== Homo sapiens PPP1R13L (RelA-associated inhibitor) (entries 1 to 237 of 711) ==

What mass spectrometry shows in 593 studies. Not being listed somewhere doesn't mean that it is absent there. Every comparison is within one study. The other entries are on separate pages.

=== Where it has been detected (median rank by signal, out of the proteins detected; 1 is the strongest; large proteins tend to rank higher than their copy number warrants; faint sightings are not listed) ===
- RERF-LC-KJ cells	no. 380 of 3300 (1 study)
- luminal progenitor cells	no. 650 of 5800 (1 study)
- urothelial cells	no. 770 of 7500 (1 study)
- urothelial cells (Homo sapiens with BK polyomavirus)	no. 780 of 7500 (1 study)
- epidermis of skin equivalent	no. 550 of 3700 (1 study)
- SCC13 cells	no. 600 of 4400 (1 study)
- organotypic epidermis	no. 750 of 6700 (1 study)
- bronchial epithelial cells (Homo sapiens with Severe acute respiratory syndrome-related coronavirus)	no. 690 of 5400 (1 study)
- NCI-H1568 cells	no. 810 of 7200 (1 study)
- bronchial epithelial cells (Homo sapiens with Severe acute respiratory syndrome coronavirus 2)	no. 730 of 5400 (1 study)
- MFM223 and MDA-MB-231 cells	no. 840 of 6900 (1 study)
- giant cell tumor of bone cells	no. 860 of 7000 (1 study)
- H292 cells	no. 460 of 1700 (1 study)
- ARPE-19 cells	no. 920 of 6600 (2 studies, 690 to 1200)
- skin organoid epidermis	no. 980 of 7100 (1 study)
- RCC4 cells	no. 970 of 6300 (1 study)
- MDA-MB-468 cells	no. 970 of 6200 (4 studies, 620 to 1600)
- HUVEC-CS cells	no. 970 of 5900 (1 study)
- SNU-C5 cells (Homo sapiens with Escherichia coli)	no. 1200 of 9100 (1 study)
- epidermal keratinocytes	no. 660 of 2600 (2 studies, 540 to 760)
- SNU-C5 cells	no. 1200 of 8000 (1 study)
- RPTEC/TERT1 cells	no. 870 of 4000 (1 study)
- fibroblasts (Homo sapiens with Murine respirovirus)	no. 1200 of 7300 (1 study)
- Hs 578T cells	no. 1000 of 5600 (2 studies, 380 to 1700)
- epidermis	no. 650 of 2100 (4 studies, 340 to 770)
- esophagus	no. 840 of 3400 (5 studies, 760 to 1100)
- HBEC3-KT cells	no. 980 of 4600 (1 study)
- BT-549 cells	no. 1200 of 7000 (3 studies, 1000 to 2500)
- heart left ventricle	no. 950 of 4300 (4 studies, 800 to 1100)
- N/TERT keratinocytes	no. 1000 of 4700 (1 study)
- ERα-CALUX cells	no. 1000 of 4700 (1 study)
- keratinocytes	no. 970 of 4100 (6 studies, 380 to 1600)
- SNU-423 cells	no. 1200 of 6600 (1 study)
- OKF6/TERT1 cells	no. 980 of 4100 (1 study)
- oral squamous cell carcinoma tissue	no. 630 of 1700 (1 study)
- OECM-1 cells	no. 1300 of 6700 (1 study)
- esophageal epithelium	no. 800 of 2500 (1 study)
- LM3 cells	no. 1200 of 5300 (1 study)
- OE33 cells	no. 1200 of 5500 (1 study)
- ACH-3P cells	no. 830 of 2600 (1 study)
- low-grade serous ovarian carcinoma cell lines	no. 1200 of 5500 (1 study)
- right atrium	no. 1200 of 5200 (2 studies, 1000 to 1400)
- SK-HEP-1 cells	no. 1000 of 3600 (1 study)
- A431/CCKBR cells	no. 1000 of 3500 (1 study)
- SW1990 cells	no. 1500 of 7000 (1 study)
- HaCaT cells	no. 1100 of 3900 (7 studies, 730 to 2100)
- EGI-1 cells	no. 1400 of 5800 (1 study)
- kidney tubular epithelial cells	no. 1700 of 9200 (1 study)
- stratum corneum	no. 1100 of 3500 (1 study)
- BeWo b30 cells	no. 1200 of 4000 (1 study)
- bronchial epithelial cells	no. 1100 of 3700 (3 studies, 640 to 2000)
- trophoblast stem cells	no. 1300 of 5200 (2 studies, 840 to 1900)
- limbal epithelial stem cells	no. 1200 of 4100 (1 study)
- left atrial appendage	no. 890 of 2200 (1 study)
- A-498 cells	no. 1400 of 5300 (2 studies, 1100 to 1700)
- H1688 cells	no. 900 of 2200 (1 study)
- SNU-387 cells	no. 1500 of 6300 (2 studies, 1500 to 1600)
- Calu-3 cells (Homo sapiens with Severe acute respiratory syndrome coronavirus 2)	no. 1700 of 7400 (4 studies, 1100 to 2700)
- HK-2 cells (Homo sapiens with Severe acute respiratory syndrome coronavirus 2)	no. 1300 of 4300 (1 study)
- metastatic pancreatic ductal adenocarcinoma tumor	no. 1700 of 7000 (1 study)
- left ventricle	no. 1400 of 5000 (5 studies, 1000 to 2800)
- left atrium	no. 1500 of 5300 (1 study)
- U2OS cells	no. 1500 of 5200 (18 studies, middle half 1100 to 1900)
- HGEK-16 gingival keratinocytes (Homo sapiens with Aggregatibacter aphrophilus)	no. 1200 of 3300 (1 study)
- dermal microvascular endothelial cells	no. 1700 of 6700 (2 studies, 1100 to 2200)
- oral squamous cell carcinoma	no. 1400 of 4600 (1 study)
- MCF7 and T47D cells	no. 1800 of 7400 (1 study)
- lung microvascular endothelial cells	no. 1400 of 4600 (1 study)
- jejunal enteroids	no. 1700 of 6700 (1 study)
- Hep3B2.1-7 cells	no. 1700 of 6600 (1 study)
- RT-112 cells	no. 1100 of 2600 (2 studies, 940 to 1200)
- dermal lymphatic endothelial cells	no. 1500 of 4600 (1 study)
- AC16 cells (Homo sapiens with Severe acute respiratory syndrome coronavirus 2)	no. 1400 of 4400 (1 study)
- RMG-1 cells	no. 1100 of 2500 (1 study)
- HGEK-16 gingival keratinocytes (Homo sapiens with Aggregatibacter aphrophilus with Aggregatibacter actinomycetemcomitans)	no. 1200 of 3300 (1 study)
- HFE145 cells	no. 1100 of 2400 (1 study)
- prostate cancer cells	no. 2000 of 8400 (2 studies, 1700 to 2300)
- NCM460 cells	no. 810 of 1300 (1 study)
- colon cancer cells	no. 1700 of 6100 (1 study)
- left ventricle myocardium	no. 1200 of 2700 (2 studies, 730 to 1600)
- Panc 10.05 cells	no. 1600 of 5500 (1 study)
- skin tumor	no. 1800 of 6500 (1 study)
- MCF10A cells	no. 1700 of 6000 (8 studies, middle half 1500 to 2200)
- AGS cells	no. 1600 of 5300 (3 studies, 930 to 1700)
- skin	no. 1400 of 3600 (8 studies, middle half 780 to 1900)
- HGEK-16 gingival keratinocytes	no. 1300 of 3100 (1 study)
- hTERT RPE-1 cells	no. 1900 of 7100 (3 studies, 1300 to 2000)
- pancreatic ductal adenocarcinoma cells	no. 880 of 1400 (1 study)
- intestinal organoid monolayers (Homo sapiens with microbial community)	no. 1800 of 6300 (1 study)
- A431 cells	no. 1800 of 6200 (4 studies, 1400 to 2000)
- HT-29 cells	no. 2000 of 7500 (5 studies, 970 to 2600)
- HPAC cells	no. 1500 of 4300 (2 studies, 1300 to 1800)
- BT-20 cells	no. 1800 of 6000 (2 studies, 1400 to 2300)
- HaCaT cells (Homo sapiens with Human alphaherpesvirus 1)	no. 1800 of 5800 (1 study)
- cultured breast cell line	no. 2000 of 6900 (1 study)
- SUM159PT cells	no. 1900 of 6000 (4 studies, 1400 to 2500)
- SCC61 cells	no. 1400 of 3300 (1 study)
- HGEK-16 gingival keratinocytes (Homo sapiens with Aggregatibacter actinomycetemcomitans)	no. 1400 of 3300 (1 study)
- placenta barrier model	no. 2000 of 7000 (1 study)
- T24 cells	no. 1600 of 4400 (4 studies, 750 to 2300)
- SQ20B cells	no. 1400 of 3200 (1 study)
- MDA-MB-231 cells	no. 1700 of 4900 (30 studies, middle half 1300 to 2100)
- MKN45 cells	no. 1200 of 2400 (1 study)
- BEAS-2B cells	no. 1800 of 5200 (2 studies, 1500 to 2000)
- LM2 cells	no. 2100 of 7400 (1 study)
- NUGC-4 cells	no. 1200 of 2300 (1 study)
- breast tumor	no. 1700 of 4600 (5 studies, 1300 to 1800)
- NCI-H292 cells	no. 1100 of 2000 (1 study)
- 22Rv1 cells	no. 1800 of 5200 (7 studies, 940 to 3400)
- PC-3 cells	no. 2100 of 7200 (6 studies, 960 to 5200)
- foreskin fibroblasts	no. 2200 of 7200 (1 study)
- blood outgrowth endothelial cells	no. 2300 of 8300 (1 study)
- mesenchymal stem cells	no. 2200 of 7500 (1 study)
- honeycomb cyst airway	no. 1500 of 3500 (1 study)
- pancreas	no. 2100 of 6300 (2 studies, 1300 to 2800)
- pancreatic stroma	no. 1900 of 5300 (1 study)
- H441 cells	no. 2300 of 7700 (2 studies, 2000 to 2600)
- 786-O cells	no. 1200 of 2200 (1 study)
- SK-BR-3 cells	no. 2000 of 5600 (3 studies, 770 to 2200)
- heart	no. 1800 of 4200 (3 studies, 1200 to 2100)
- podocytes	no. 1500 of 2900 (1 study)
- lung	no. 2200 of 6700 (4 studies, 1300 to 4300)
- renal proximal tubular epithelial cells	no. 2400 of 7500 (1 study)
- amnion	no. 1300 of 2100 (1 study)
- gingival crevicular fluid (Homo sapiens with microbial community)	no. 1400 of 2500 (1 study)
- T47D cells	no. 2100 of 5600 (5 studies, 530 to 2300)
- D283 Med cells	no. 2700 of 9600 (1 study)
- GP2d cells	no. 2200 of 6200 (1 study)
- VM-Cub-1 cells	no. 1400 of 2400 (1 study)
- HPDE cells	no. 1400 of 2500 (1 study)
- A1847 cells	no. 1900 of 4400 (1 study)
- EBC-1 cells	no. 2400 of 7100 (1 study)
- pancreatic tumor	no. 2600 of 8200 (2 studies, 2500 to 2600)
- NCI-H1650 cells	no. 1600 of 3300 (1 study)
- brain microvascular endothelial cells	no. 2000 of 5100 (4 studies, 1700 to 2900)
- endothelial cells	no. 1900 of 4300 (1 study)
- MDA-MB-231-LM2 cells	no. 2100 of 5600 (1 study)
- liver endothelial cells	no. 2600 of 8400 (1 study)
- HCT-15 cells	no. 2200 of 5900 (2 studies, 1400 to 3000)
- MCF-7 cells	no. 2300 of 6100 (22 studies, middle half 1900 to 2500)
- myocardium	no. 1500 of 2800 (1 study)
- exocrine pancreas parenchyma	no. 2200 of 5900 (1 study)
- BT-474 cells	no. 2200 of 5800 (4 studies, 900 to 2900)
- granulosa cells	no. 2000 of 4600 (3 studies, 1200 to 2200)
- Calu-3 cells	no. 2500 of 7400 (2 studies, 2000 to 3000)
- SKOV3-IP1 cells	no. 2300 of 6300 (1 study)
- JHOC-5 cells	no. 2400 of 6900 (2 studies, 2100 to 2700)
- SCaBER cells	no. 2100 of 5400 (1 study)
- head and neck squamous cell carcinoma tumor	no. 2800 of 9200 (1 study)
- thoracic aorta	no. 2400 of 6800 (1 study)
- AC16 cells	no. 2400 of 6500 (2 studies, 1800 to 2900)
- SK-MEL-147 cells	no. 2600 of 8000 (1 study)
- small airway	no. 1500 of 2600 (1 study)
- tumor	no. 2300 of 6200 (1 study)
- transplanted colon organoids	no. 2000 of 4700 (1 study)
- HT-1080 cells	no. 2400 of 6600 (4 studies, 1900 to 3500)
- bone marrow mesenchymal stem cells	no. 2500 of 7100 (1 study)
- interventricular septum	no. 2200 of 5400 (1 study)
- breast	no. 2300 of 5900 (1 study)
- urothelial tumor cells	no. 1800 of 3700 (1 study)
- HMC3 cells	no. 2700 of 8100 (2 studies)
- epithelium overlying fibroblastic foci	no. 1500 of 2500 (1 study)
- SW480 cells	no. 2500 of 6900 (7 studies, 1800 to 3500)
- HCT116 cells	no. 2400 of 6000 (23 studies, middle half 2000 to 2600)
- 1321N1 cells	no. 3200 of 11000 (1 study)
- Patu-T cells	no. 1600 of 2800 (1 study)
- renal proximal tubular epithelial cells (Homo sapiens with BK polyomavirus)	no. 2700 of 7500 (1 study)
- H1299 cells	no. 2600 of 7300 (3 studies, 1600 to 4200)
- OE19 cells	no. 1800 of 3200 (1 study)
- LS180 cells	no. 3200 of 11000 (1 study)
- embryoid bodies	no. 2600 of 7200 (1 study)
- ECRF24 cells	no. 1800 of 3300 (1 study)
- lung adenocarcinoma cells	no. 2600 of 7100 (2 studies, 1500 to 3800)
- SK-OV-3 cells	no. 2200 of 4800 (3 studies, 1300 to 3000)
- LX-2 cells	no. 2700 of 7300 (2 studies, 2300 to 3100)
- endothelial colony forming cells	no. 2900 of 8300 (1 study)
- gastric cancer cell lines	no. 2700 of 7500 (1 study)
- prostate cancer organoids	no. 2700 of 7100 (1 study)
- aortic endothelial cells	no. 3000 of 8600 (1 study)
- bladder cancer cell lines	no. 2200 of 4900 (1 study)
- alveolar type 2 epithelial cells	no. 1600 of 2600 (1 study)
- AsPC-1 cells	no. 2400 of 5300 (2 studies, 2300 to 2400)
- aortic smooth muscle cells	no. 2300 of 5300 (1 study)
- internal thoracic artery endothelial cells	no. 1800 of 3000 (1 study)
- pancreatic duct-like organoids	no. 2300 of 5200 (2 studies, 2200 to 2500)
- enteroids	no. 2600 of 6300 (1 study)
- coronary artery endothelial cells	no. 2300 of 4800 (2 studies, 1900 to 2700)
- placental villi (Homo sapiens with Zika virus)	no. 1900 of 3200 (1 study)
- brain endothelial cells	no. 3100 of 8500 (1 study)
- GAMG cells	no. 2800 of 7000 (2 studies, 1800 to 3700)
- fibroblasts	no. 2900 of 7300 (3 studies, 1200 to 4900)
- iPSC-derived cardiomyocytes	no. 3100 of 8800 (2 studies, 1400 to 4800)
- lung endothelial cells	no. 3100 of 8500 (1 study)
- dermal fibroblasts	no. 2500 of 5700 (5 studies, 1900 to 3300)
- exocrine pancreas	no. 2800 of 6700 (1 study)
- KGN cells	no. 2200 of 4100 (3 studies, 660 to 2400)
- HK-2 cells	no. 2300 of 4600 (2 studies, 1800 to 2800)
- Capan-2 cells	no. 2000 of 3700 (2 studies, 1500 to 2600)
- A549-hACE2 cells (Homo sapiens with Severe acute respiratory syndrome coronavirus 2)	no. 2800 of 6700 (1 study)
- liver sinusoidal endothelial cells	no. 2800 of 6800 (1 study)
- trophectoderm-like cells	no. 3200 of 8600 (1 study)
- JSQ-3 cells	no. 1900 of 3300 (1 study)
- HMEC-1 cells	no. 2000 of 3300 (1 study)
- placental villi	no. 1900 of 3200 (1 study)
- SW480 and SW620 cells	no. 2100 of 3700 (1 study)
- urothelial tumoroids	no. 2100 of 3800 (1 study)
- tonsil	no. 2400 of 5000 (1 study)
- Ishikawa cells	no. 2800 of 6800 (1 study)
- OVCAR-8 cells	no. 2800 of 6300 (2 studies, 2100 to 3400)
- A549-hACE2 cells	no. 2800 of 6700 (1 study)
- OPM-2 cells	no. 3100 of 8100 (1 study)
- intestinal epithelial cell monolayers	no. 2600 of 5500 (1 study)
- CHME3 cells	no. 2200 of 3800 (1 study)
- iPSC-derived retinal pigment epithelium	no. 3100 of 7600 (1 study)
- pancreatic cancer cell lines	no. 2100 of 3500 (1 study)
- SiHa cells (Homo sapiens with Human papillomavirus type 16)	no. 2200 of 3900 (1 study)
- colon	no. 2300 of 4300 (1 study)
- Caco-2 cells	no. 3000 of 6800 (3 studies, 2800 to 3700)
- olfactory neuroepithelial cells	no. 2000 of 2900 (1 study)
- tear fluid	no. 2000 of 3100 (2 studies)
- lung tumor	no. 3000 of 6800 (2 studies, 2100 to 3800)
- KYSE-270 cells	no. 3300 of 8300 (1 study)
- hepatic stellate cells	no. 2900 of 6400 (1 study)
- BLM cells	no. 3200 of 7700 (1 study)
- NCI-H2030 cells	no. 2700 of 5600 (2 studies, 2300 to 3200)
- Caki-2 cells	no. 2100 of 3300 (1 study)
- EA.hy926 cells	no. 3300 of 7900 (2 studies, 3100 to 3400)
- VL-17A cells	no. 2900 of 6100 (1 study)
- HMy2.C1R cells	no. 3300 of 7700 (1 study)
- Panc-1 cells	no. 3200 of 7200 (4 studies, 2100 to 3700)
- BxPC-3 cells	no. 2200 of 3300 (3 studies, 1000 to 2200)
- pancreatic neuroendocrine neoplasm	no. 3200 of 7000 (1 study)
- proximal tubular epithelial cells	no. 3000 of 6400 (1 study)
- NCI-H838 cells	no. 2100 of 3100 (1 study)
- C-28/I2 cells	no. 2400 of 3800 (1 study)
- cardiac endothelial cells	no. 3500 of 8400 (1 study)
- articular chondrocytes	no. 3300 of 7200 (1 study)